**Zymomonas mobilis glnD (Bifunctional uridylyltransferase/uridylyl-removing enzyme)**

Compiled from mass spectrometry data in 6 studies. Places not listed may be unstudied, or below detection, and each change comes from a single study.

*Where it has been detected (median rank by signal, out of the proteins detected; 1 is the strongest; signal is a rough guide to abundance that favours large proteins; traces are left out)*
  cultured cells — no. 1000 of 1600 (4 studies, 360 to 1100)

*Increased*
  cellobiose-adapted growth vs glucose growth — cell pellets of Zymomonas mobilis ZM4 expressing Caulobacter crescentus glycosyl hydrolase GH3 — 2.3× (n=3)
  6 h vs first sample during ammonium-limited shift to N2 fixation — anaerobic minimal-medium cultures of Zymomonas mobilis ZM4 grown on glucose — 1.5× (n=3)
  0.1 M isobutanol vs untreated minimal medium — Zymomonas mobilis ZM4 cultures grown anaerobically — 1.5× (n=4)
  0.15 M isobutanol vs untreated minimal medium — Zymomonas mobilis ZM4 cultures grown anaerobically — 2× (n=4)